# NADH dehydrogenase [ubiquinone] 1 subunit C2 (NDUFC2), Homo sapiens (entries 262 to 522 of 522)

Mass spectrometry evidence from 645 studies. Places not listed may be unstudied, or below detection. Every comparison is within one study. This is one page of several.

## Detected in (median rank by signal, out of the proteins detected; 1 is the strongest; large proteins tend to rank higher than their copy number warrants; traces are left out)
  cholangiocytes — rank 2800 of 7500 (1 study)
  adrenal medulla — rank 1600 of 2400 (1 study)
  aortic smooth muscle cells — rank 2300 of 5300 (1 study)
  osteosarcoma cells — rank 2700 of 7100 (1 study)
  iPSC-derived macrophages — rank 2400 of 5300 (3 studies, 1600 to 2700)
  mesenchymal stem cells — rank 2700 of 6800 (1 study)
  skin organoid epidermis — rank 2800 of 7100 (1 study)
  Huh7 cells (Homo sapiens with SARS coronavirus) — rank 2600 of 6500 (1 study)
  BT-549 cells — rank 2800 of 7000 (3 studies, 1700 to 3700)
  meibomian gland carcinoma cells — rank 2000 of 3800 (1 study)
  OPM-2 cells — rank 3000 of 8100 (1 study)
  peripheral blood mononuclear cells — rank 2700 of 6600 (1 study)
  MIA PaCa-2 cells — rank 2600 of 6100 (5 studies, 2200 to 2900)
  C-28/I2 cells — rank 2100 of 3800 (1 study)
  LPS141 cells — rank 2700 of 6600 (1 study)
  T2 cells — rank 2300 of 4700 (1 study)
  KGN cells — rank 2100 of 4100 (1 study)
  RKO cells — rank 2600 of 5900 (5 studies, 1800 to 3400)
  HEK293 Flp-In cells — rank 3100 of 8400 (1 study)
  bladder cancer cell lines — rank 2400 of 4900 (1 study)
  A549 cells (Homo sapiens with Simian adenovirus Y25 with Severe acute respiratory syndrome coronavirus 2) — rank 2700 of 6400 (1 study)
  placental villi (Homo sapiens with Zika virus) — rank 1900 of 3200 (1 study)
  acute myeloid leukemia cells — rank 2200 of 4300 (1 study)
  HFFF-TERT fibroblasts (Homo sapiens with Human betaherpesvirus 5) — rank 2800 of 7000 (2 studies, 2200 to 3500)
  iPSC-derived midbrain progenitor cells — rank 2800 of 6700 (1 study)
  MRC-5 cells (Homo sapiens with Simian adenovirus Y25 with Severe acute respiratory syndrome coronavirus 2) — rank 2600 of 5900 (1 study)
  osteoblasts — rank 2900 of 7100 (1 study)
  MRC-5 cells — rank 2600 of 5900 (1 study)
  gingival fibroblasts (Homo sapiens with Human alphaherpesvirus 1) — rank 2500 of 5200 (1 study)
  dermal microvascular endothelial cells — rank 2800 of 6700 (2 studies)
  A549-ACE2 cells (Homo sapiens with Severe acute respiratory syndrome-related coronavirus) — rank 2400 of 4800 (1 study)
  pancreatic cancer cells — rank 2500 of 5100 (2 studies, 1800 to 3100)
  T cells — rank 2500 of 5100 (3 studies, 1700 to 2800)
  peripheral blood leukemia cells — rank 2600 of 5600 (1 study)
  foreskin fibroblasts — rank 3000 of 7200 (1 study)
  pluripotent stem cells — rank 2600 of 5600 (1 study)
  ARPE-19 cells — rank 2800 of 6600 (2 studies, 2000 to 3700)
  dermal fibroblasts — rank 2700 of 5700 (4 studies, 1900 to 3800)
  HSMM-C3 cells — rank 2300 of 4100 (1 study)
  HSC-6 cells — rank 2000 of 3200 (1 study)
  HEK293T cells — rank 3000 of 7100 (18 studies, middle half 2000 to 3800)
  iPSC-derived neural cells — rank 3200 of 8300 (1 study)
  AML cells — rank 2700 of 5700 (3 studies, 1300 to 3500)
  HaCaT cells (Homo sapiens with Human alphaherpesvirus 1) — rank 2700 of 5800 (1 study)
  prostate cancer organoids — rank 3000 of 7100 (1 study)
  LX-2 cells — rank 3000 of 7300 (2 studies, 1300 to 4800)
  peripheral blood leukocytes — rank 2300 of 4100 (1 study)
  Hs 766T cells — rank 1900 of 2700 (1 study)
  U-87 MG cells — rank 2600 of 5400 (2 studies, 1600 to 3700)
  Caco-2 cells — rank 2800 of 5900 (2 studies, 2500 to 3000)
  Caco-2 cells (Homo sapiens with Severe acute respiratory syndrome coronavirus 2) — rank 2800 of 5900 (2 studies, 2600 to 3000)
  mesangial cells — rank 3000 of 6800 (1 study)
  A549-ACE2 cells — rank 2900 of 6300 (1 study)
  H1975 cells — rank 2000 of 3000 (1 study)
  HMC3 cells — rank 3300 of 8100 (2 studies, 2100 to 4400)
  breast — rank 2800 of 5900 (3 studies, 1500 to 4000)
  EA.hy926 cells — rank 3300 of 7900 (2 studies, 2400 to 4200)
  bone marrow mesenchymal stem cells — rank 2700 of 5500 (2 studies, 2700 to 2800)
  keratinocytes — rank 2600 of 4900 (1 study)
  KURAMOCHI cells — rank 2600 of 5100 (1 study)
  SUM159PT cells — rank 3200 of 7200 (1 study)
  MDA-MB-231 cells — rank 2800 of 5700 (15 studies, middle half 1900 to 3100)
  A549-ACE2 cells (Homo sapiens with Severe acute respiratory syndrome coronavirus 2) — rank 2800 of 5500 (2 studies, 2400 to 3200)
  U937 cells — rank 3000 of 6400 (3 studies, 1900 to 3300)
  RH36 cells — rank 2500 of 4300 (1 study)
  thymus — rank 2100 of 3100 (1 study)
  HCT-15 cells — rank 2900 of 5900 (2 studies, 2600 to 3200)
  stem cell-derived cardiomyocyte aggregates — rank 2400 of 4000 (1 study)
  Flp-In T-REx 293 cells — rank 3500 of 8300 (1 study)
  DU145 cells — rank 3000 of 6200 (2 studies, 2900 to 3200)
  U1 cells (Homo sapiens with Human immunodeficiency virus 1) — rank 3100 of 6400 (1 study)
  paraganglioma — rank 2300 of 3500 (1 study)
  HEL cells — rank 2900 of 5500 (1 study)
  colorectal adenoma — rank 2800 of 5200 (2 studies, 2300 to 3200)
  Kasumi-1 cells — rank 2600 of 4500 (1 study)
  patient-derived tumoroids — rank 3200 of 6600 (1 study)
  JHOC-5 cells — rank 3200 of 6900 (2 studies, 1500 to 4900)
  cervical squamous cell carcinoma cells — rank 3100 of 6300 (1 study)
  iPSC-derived neuronal cells — rank 3400 of 7600 (1 study)
  AC16 cells (Homo sapiens with Severe acute respiratory syndrome coronavirus 2) — rank 2600 of 4400 (1 study)
  coronary artery smooth muscle cells — rank 2500 of 4000 (1 study)
  MelJuSo cells — rank 3200 of 6700 (1 study)
  pluripotent stem cell-derived neurons — rank 2500 of 4100 (1 study)
  SK-MEL-239 cells — rank 2700 of 4700 (1 study)
  GP2d cells — rank 3300 of 6700 (1 study)
  luminal progenitor cells — rank 3100 of 5800 (1 study)
  kidney organoids — rank 2400 of 3500 (1 study)
  kidney tubular epithelial cells — rank 3900 of 9200 (1 study)
  1321N1 cells — rank 4300 of 11000 (1 study)
  oral squamous cell carcinoma — rank 2800 of 4600 (1 study)
  midbrain organoids — rank 3300 of 6300 (1 study)
  SEM cells — rank 3800 of 8100 (1 study)
  umbilical vein endothelial cells — rank 3100 of 5600 (2 studies, 2300 to 4000)
  cerebral organoids — rank 3200 of 5800 (2 studies, 2700 to 3700)
  Capan-2 cells — rank 2900 of 4900 (1 study)
  synovial membrane — rank 3500 of 7000 (1 study)
  tumor — rank 3300 of 6200 (1 study)
  JeKo-1 cells — rank 3100 of 5500 (1 study)
  HL-60 cells — rank 3200 of 5600 (2 studies, 2900 to 3400)
  OECM-1 cells — rank 3500 of 6700 (1 study)
  DKFZ-BT66 cells — rank 3200 of 5700 (1 study)
  medulloblastoma — rank 3800 of 7700 (2 studies, 2800 to 4800)
  OVCAR-8 cells — rank 3400 of 6000 (1 study)
  BT-20 cells — rank 4000 of 8100 (1 study)
  DKFZ-BT40 cells — rank 3300 of 5600 (1 study)
  LS174T cells — rank 3500 of 6000 (1 study)
  HPNE cells — rank 3200 of 4900 (1 study)
  endothelial cells — rank 3000 of 4300 (1 study)
  carotid atherosclerotic plaque — rank 3100 of 4400 (1 study)
  ovarian clear cell carcinoma cells — rank 3600 of 6100 (1 study)
  HFFF-TERT fibroblasts (Homo sapiens with human cytomegalovirus) — rank 4000 of 7300 (1 study)
  MCF7 and T47D cells — rank 4000 of 7400 (1 study)
  A549 cells (Homo sapiens with Human adenovirus C serotype 5) — rank 3500 of 5600 (1 study)
  U251 cells — rank 3500 of 5400 (1 study)
  LGG275 astrocytoma cells — rank 3400 of 5300 (1 study)
  HPAF-II cells — rank 3400 of 4900 (1 study)
  NCI-H660 cells — rank 4700 of 9500 (1 study)
  fibroblasts (Homo sapiens with Murine respirovirus) — rank 4100 of 7300 (1 study)
  SK-BR-3 cells — rank 3600 of 5600 (1 study)
  embryoid bodies — rank 4200 of 7200 (1 study)
  SNU-C5 cells (Homo sapiens with Escherichia coli) — rank 4700 of 9100 (1 study)
  low-grade serous ovarian carcinoma cell lines — rank 3700 of 5500 (1 study)
  SNU-C5 cells — rank 4500 of 8000 (1 study)
  RC-K8 cells — rank 4400 of 7800 (1 study)
  K029A cells — rank 4100 of 6600 (1 study)
  testis — rank 3800 of 5700 (1 study)
  Ewing sarcoma xenograft tumors (Homo sapiens with Mus musculus) — rank 3800 of 5600 (1 study)
  GSC456 glioblastoma stem cells — rank 4300 of 7000 (1 study)
  Flp-In 293 cells — rank 4700 of 7700 (1 study)
  HUVEC-CS cells — rank 4100 of 5900 (1 study)
  1BR3-hTERT cells — rank 4600 of 7400 (1 study)
  LM2 cells — rank 4600 of 7400 (1 study)
  colon cancer cells — rank 4200 of 6100 (1 study)
  NALM-6 cells — rank 4900 of 8100 (1 study)
  KBM-7 cells — rank 4800 of 7500 (1 study)
  metastatic pancreatic ductal adenocarcinoma tumor — rank 4900 of 7000 (1 study)
  lentoid bodies — rank 5500 of 8700 (1 study)

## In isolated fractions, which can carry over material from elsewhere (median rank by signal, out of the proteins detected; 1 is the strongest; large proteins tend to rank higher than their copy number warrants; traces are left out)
  brain white matter, myelin — rank 290 of 4600 (1 study)
  HCT116 cells, mitochondria — rank 260 of 2700 (1 study)
  substantia nigra, synaptosomes — rank 180 of 1100 (1 study)
  kidney tubulointerstitium, cellular fraction — rank 340 of 2000 (1 study)
  MOLM-13 cells, mitochondria — rank 370 of 2100 (1 study)
  HEK293 cells, mitochondria — rank 690 of 6900 (3 studies, 660 to 1400)
  glomerulus, cellular fraction — rank 420 of 2300 (1 study)
  P493-6 cells, membranes — rank 500 of 2700 (1 study)
  U2OS cells, mitochondrial membranes — rank 590 of 3600 (1 study)
  K562 cells, mitochondria — rank 560 of 3100 (1 study)
  HEK293T cells, mitochondria — rank 530 of 2800 (2 studies, 280 to 780)
  retina, RIPA buffer extract — rank 690 of 4600 (1 study)
  IMR-90 cells, soluble fraction — rank 930 of 7100 (1 study)
  U2OS cells, chromatin — rank 760 of 3100 (1 study)
  NCCIT cells, membranes — rank 920 of 3400 (1 study)
  engineered vascular tissue, soluble extract — rank 1500 of 8100 (1 study)
  retinal pigment epithelium, mitochondria-enriched fraction — rank 1200 of 4100 (1 study)
  foreskin fibroblasts, cytoplasm — rank 1700 of 5900 (1 study)

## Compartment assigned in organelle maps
  mitochondrion — U2OS cells, NCI-H1568 cells, NCI-H1975 cells, NCI-H2009 cells, NCI-H727 cells, Flp-In 293 cells, THP-1 cells, iNeurons, iPSC-CMs, A549 cells
  mitochondrial membrane — HCC827 cells, MCF7 cells, NCI-H322 cells, U251 cells

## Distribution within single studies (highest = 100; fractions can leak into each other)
  SK-BR-3 cells 100, LCC2 cells 76, HCC1569 cells 74, HCC1187 cells 69, down to HCC1937 cells 57
  foreskin fibroblasts 100, induced pluripotent stem cells 65, embryoid bodies 52
  HepG2 cells 100, SNU-387 cells 61, HuH-1 cells 60, SNU-182 cells 51, down to PH5CH hepatocytes 29
  BLM cells 100, NCI-H2030 cells 99, K562 cells 97, SK-MEL-2 cells 91, down to LPS141 cells 45
  HepG2 cells 100, SNU-387 cells 61, HuH-1 cells 60, SNU-182 cells 51, down to PH5CM-LTb1 cells 16
  NIH:OVCAR-3 cells 100, OVSAHO cells 78, A2780 cells 73, SK-OV-3 cells 72, down to KURAMOCHI cells 31
  MCF10A cells 100, BT-549 cells 32, MDA-MB-231 cells 22
  fractions of MDA-MB-231 cells: blebbisomes 100, motile vesicles 26, large extracellular vesicles 15, small extracellular vesicles 1

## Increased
  human 1BR3-hTERT immortalized fibroblasts | 6 Gy irradiation (48 h) vs untreated, in PBRM1 knockout cells | 1.5× (n=2)
  human bone marrow-derived mesenchymal stromal cells expanded in culture | adipogenic differentiation (14 days) vs undifferentiated | 3× (n=5)
  normal human dermal fibroblasts cultured in vitro | conversion into adipocyte-like cells vs non-converted fibroblasts | 2.2× (n=6)
  adipocytes differentiated in culture from stromal vascular fraction cells of human subcutaneous adipose tissue | rosiglitazone vs solvent control | 2.2× (n=7)
  patient-derived GNS166 glioma stem cells cultured as adherent neural stem cell cultures | 5 µM FRB44 vs untreated | 1.9× (n=4)
  human GSC456 glioblastoma stem cells | YRDC knockdown vs control knockdown, both in high threonine medium | 1.7× (n=4)
  human HCT116 colorectal cancer cells | BRG1 knockout after 8 months vs early time point | 1.3× (n=2)
  human HCT-116 colon cancer cells | CB093 (24 h) vs DMSO | 2.3× (n=4)
  human Flp-In T-REx HEK293 cells inducibly expressing V5-FLAG-tagged GCase or empty vector | E326K GCase overexpression vs empty vector | 1.8× (n=2)
  human HEK293 cells | FLAG-UPF3A overexpression vs wild type | quantified only in UPF3A overexpression (n=4)
  human HEK293 cells | AOX expression in COX6B1 knockout vs COX6B1 knockout | 2.3× (n=3)
  human HMC3 microglial cells | Torin2 (24 h) vs DMSO | 1.5× (n=3)
  NP-40-insoluble fraction of human IMR90 lung fibroblasts | replicative senescent vs proliferative | 1.8× (n=4)
  NP-40-insoluble fraction of human IMR90 lung fibroblasts | replicative senescent vs proliferative, both ATP-supplemented | 1.9× (n=4)
  human hiPSC-derived Ngn2-induced neurons vs human hiPSCs | Ngn2-induced neurons (18 days) vs hiPSCs | 1.7× (n=2)
  H9 human embryonic stem cells differentiating into induced neurons by NGN2 induction | day 6 vs day 0 of neuronal differentiation | 1.4× (n=2)
  H9 human embryonic stem cells differentiating into induced neurons by NGN2 induction | day 8 vs day 0 of neuronal differentiation | 1.7× (n=2)
  H9 human embryonic stem cells differentiating into induced neurons by NGN2 induction | day 10 vs day 0 of neuronal differentiation | 1.9× (n=2)
  H9 human embryonic stem cells differentiating into induced neurons by NGN2 induction | day 12 vs day 0 of neuronal differentiation | 2.1× (n=2)
  human iPSC-derived cells carrying doxycycline-inducible NGN2, cultured feeder-free | day 7 of neuronal induction vs undifferentiated iPSCs | 2× (n=3)
  human iPSC-derived cells carrying doxycycline-inducible NGN2, cultured feeder-free | day 14 of neuronal induction vs undifferentiated iPSCs | 2.3× (n=3)
  human Ff-I01 iPSCs differentiated into hepatocyte-like cells in 2D culture | day 7 of differentiation vs day 0 iPSCs | 1.4× (n=3)
  human Ff-I01 iPSCs differentiated into hepatocyte-like cells in 2D culture | day 11 of differentiation vs day 0 iPSCs | 1.4× (n=3)
  human Ff-I01 iPSCs differentiated into hepatocyte-like cells in 2D culture | day 13 of differentiation vs day 0 iPSCs | 2× (n=3)
  human Ff-I01 iPSCs differentiated into hepatocyte-like cells in 2D culture | day 17 of differentiation vs day 0 iPSCs | 4.2× (n=2)
  human Ff-I01 iPSCs differentiated into hepatocyte-like cells in 2D culture | day 21 of differentiation vs day 0 iPSCs | 2.9× (n=3)
  immortalized human KM155C25 skeletal muscle satellite cells | differentiation day 2 (48 h) vs proliferating myoblasts (day -1) | 1.4× (n=3)
  immortalized human KM155C25 skeletal muscle satellite cells | differentiation day 3 (72 h) vs proliferating myoblasts (day -1) | 1.4× (n=3)
  immortalized human KM155C25 skeletal muscle satellite cells | differentiation day 4 (96 h) vs proliferating myoblasts (day -1) | 1.5× (n=3)
  human LUHMES cells differentiated towards neurons in culture | day 15 of differentiation vs day 0, wild type | 1.9× (n=3)
  human MDA-MB-231 breast cancer cells | palbociclib (7 days) vs DMSO, in serum-containing medium | 1.6× (n=2)
  human MDA-MB-231 breast cancer cells | palbociclib (7 days) vs DMSO, serum-free medium for the last 24 h | 1.6× (n=3)
  human MIA PaCa-2 pancreatic cancer cells | JPH203 vs untreated | 1.3× (n=3)
  human MOLM-14 acute myeloid leukemia cells | 100 nM crenolanib vs DMSO control | 1.3× (n=3)
  pancreatic cells differentiated in vitro from human embryonic stem cell line HUES8 | day 59 duct-like organoids vs day 13 pancreatic progenitors | 1.6× (n=3)
  human SH-SY5Y neuroblastoma cells | retinoic acid in 10% FBS for 6 days vs undifferentiated | 3.2× (n=3)
  human SH-SY5Y neuroblastoma cells | retinoic acid then retinoic acid plus TPA in 10% FBS for 6 days vs undifferentiated | 2.2× (n=3)
  human SH-SY5Y neuroblastoma cells | retinoic acid in 3% FBS for 6 days vs undifferentiated | 2.4× (n=3)
  human SH-SY5Y neuroblastoma cells | retinoic acid then retinoic acid plus TPA in 3% FBS for 6 days vs undifferentiated | 2.3× (n=3)
  vastus lateralis skeletal muscle of adult men | long-term endurance training vs untrained, in men | 1.3× (n=9)
  intact dorsal forebrain-enriched telencephalic organoids grown from human H9 embryonic stem cells | day 60 vs day 40 | 1.3× (n=3)
  PMA-differentiated human THP-1 macrophages vs human THP-1 cells | PMA-differentiated M0 macrophages vs undifferentiated THP-1 monocytes | 1.8× (n=3)

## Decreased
  differentiated polarized monolayers of human ARPE-19 cells | LPS (24 h) vs untreated | 1.4× (n=3)
  primary B cells isolated from human peripheral blood and cultured | EBV infection (2 days) vs uninfected | 1.6× (n=3)
  primary B cells isolated from human peripheral blood and cultured | EBV infection (4 days) vs uninfected | 1.4× (n=3)
  primary B cells isolated from human peripheral blood and cultured | EBV infection (7 days) vs uninfected | 1.4× (n=3)
  primary B cells isolated from human peripheral blood and cultured | EBV infection (14 days) vs uninfected | 1.4× (n=3)
  primary B cells isolated from human peripheral blood and cultured | EBV infection (28 days) vs uninfected | 1.5× (n=3)
  human BT-549 breast cancer cells vs human MCF-10A breast epithelial cells | BT-549 triple-negative breast cancer cells vs non-tumorigenic MCF-10A cells | 3× (n=9)
  human Calu-3 cells | SARS-CoV-2 infection (24 h) vs mock | 1.3× (n=3)
  extracellular vesicles isolated from the interstitium of human colon tissue | colon tumour vs non-tumour mucosa | 1.5× (n=10)
  colorectal adenocarcinoma tissue of colorectal cancer patients vs colonic mucosa of colorectal cancer patients | colorectal adenocarcinoma vs matched benign colonic mucosa | 1.7× (n=15)
  human DU145 prostate cancer cells | GC7 vs untreated | 1.6× (n=3)
  human HEK293 cells | MFN2 knockout vs wild type | 1.7× (n=5)
  human HEK293 cells | COX6B1 knockout vs wild type | 3.2× (n=3)
  human HEK293 cells | ATP5F1B knockout vs wild type | 3.6× (n=3)
  human HEK293 cells | SDHA knockout vs control | 2× (n=3)
  human HEK cells with inducible His-tagged SPG7 | doxycycline-induced SPG7 E409Q vs uninduced (DMSO) | 1.7× (n=5)
  human HEK293T cells | NDUFA8 knockout vs wild type | 3.9× (n=3)
  human HEK293T cells | NDUFAF4 knockout vs wild type | 2.3× (n=3)
  human HEK293T cells | NDUFB10 knockout vs wild type | 2.1× (n=3)
  human HEK293T cells | NDUFS2 knockout vs wild type | 2.7× (n=3)
  human HEK293T cells | TIMMDC1 knockout vs wild type | 2.2× (n=3)
  human HT-1080 fibrosarcoma cells | elesclomol with CuCl2 vs vehicle (DMSO) | 1.3× (n=3)
  human HT-29 colorectal adenocarcinoma cells | 25 µM mitragynine (24 h) vs DMSO vehicle | 2× (n=5)
  human HT-29 colorectal adenocarcinoma cells | 50 µM mitragynine (24 h) vs DMSO vehicle | 1.5× (n=5)
  lysosomes isolated by Lyso-IP from human K562 CRISPRi cells (total lysosomal extract) | MYLIP knockdown vs non-targeting control | 1.4× (n=3)
  human K562 cells stably transduced with a lentiviral vector | LIN28A overexpression vs empty vector | 1.5× (n=3)
  formalin-fixed paraffin-embedded liver tissue from patients with hepatocellular carcinoma | lymphocyte-rich hepatocellular carcinoma vs adjacent normal tissue | 1.7× (n=13)
  human MDA-MB-231 triple-negative breast cancer cells | TR-57 (150 nM, 48 h) vs DMSO vehicle | 3.7× (n=11)
  human MDA-MB-231 breast cancer cells vs human MCF-10A breast epithelial cells | MDA-MB-231 triple-negative breast cancer cells vs non-tumorigenic MCF-10A cells | 4.6× (n=9)
  human RD embryonal rhabdomyosarcoma cells | STAU1 knockdown vs control | 1.7× (n=3)
  post-mortem middle temporal lobe grey matter from human donors | early-onset Alzheimer's disease vs age-matched cognitively unimpaired younger controls | 1.5× (n=11)

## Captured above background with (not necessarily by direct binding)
  anti-FLAG pull-downs from human 293 cells transfected with FLAG-AK2 vs anti-FLAG pull-downs from human 293 cells transfected with empty vector | FLAG-AK2 pull-down vs empty vector pull-down, both SDA crosslinked in cells | 2.4× (n=3)
  streptavidin pull-downs of mitochondrial fractions from human cultured cells expressing TurboID (BF) fusions | NDUFA9 pull-down vs mitochondrial-targeted control, empty vector, DMSO | 2.3× (n=3)
  antibody-guided proximity-labeling pull-downs from human HEK293T cells | anti-SSBP1 antibody vs control IgG | quantified only in SSBP1 antibody (n=3)
  anti-His pull-downs from human HEK293T Flp-In T-REx cells after DSP cross-linking and digitonin lysis | AFG3L2-His pull-down vs cells without His-tagged bait | 9.8× (n=4)
  anti-His pull-downs from human HEK293T Flp-In T-REx cells after DSP cross-linking and digitonin lysis | AFG3L2 E408Q-His pull-down vs cells without His-tagged bait | 6.3× (n=4)

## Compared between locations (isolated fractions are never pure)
  extracellular vesicles isolated by density gradient from postmortem brain tissue of individuals with Alzheimer's disease | density fraction 4 (endo-lysosomal-enriched EVs) vs fraction 1 (plasma membrane-enriched EVs) | 5.1× higher (n=8)
  extracellular vesicles isolated by density gradient from postmortem brain tissue of individuals with Alzheimer's disease | density fraction 7 (mitochondria-enriched EVs) vs fraction 4 (endo-lysosomal-enriched EVs) | 6× higher (n=8)
  extracellular vesicles isolated by density gradient from postmortem brain tissue of individuals with Alzheimer's disease | density fraction 8 vs fraction 1 | 27× higher (n=5)
  Homo sapiens CD4+ T cells | membrane/organelle fraction vs cytosol, resting cells | 4× higher (n=3)
  Homo sapiens | fibroblasts vs iPSCs | 1.5× higher (n=3)
  Homo sapiens | HCT116 vs HCT15 cells, both with BSA vehicle | 1.5× higher (n=6)
  Homo sapiens HEK293F cells | nuclear fraction vs cytoplasmic fraction | quantified only in nucleus input (n=4)
  Homo sapiens | HepG2 cells vs PH5CH hepatocytes | 3.4× higher (n=3)
  Homo sapiens iPSC-derived cortical neurons | neurites vs somata, wild-type ZNF804A | 1.7× lower (n=5)
  Homo sapiens | KURAMOCHI vs OVSAHO cells | 2.5× lower (n=6)
  Homo sapiens | KURAMOCHI vs NIHOVCAR3 cells | 3.3× lower (n=6)
  Homo sapiens | KURAMOCHI vs CAOV3 cells | 1.6× lower (n=6)
  extracellular vesicles from human MDA-MB-231 breast cancer cells | MoVes vs small EVs | 28× higher (n=3)
  Homo sapiens | hSYN1::dTomato+ neurons vs SOX2::EGFP+ progenitors at day 40 | 1.6× higher (n=3)
  Homo sapiens | hSYN1::dTomato+ neurons vs SOX2::EGFP+ progenitors at day 60 | 1.5× higher (n=3)
  Homo sapiens | hSYN1::dTomato+ neurons vs SOX2::EGFP+ progenitors at day 90 | 1.4× higher (n=3)
  Homo sapiens | subacromial bursa vs supraspinatus tendon | 1.9× higher (n=7)
  Homo sapiens | type 2 vs type 1 fibres, before training | 1.6× lower (n=4)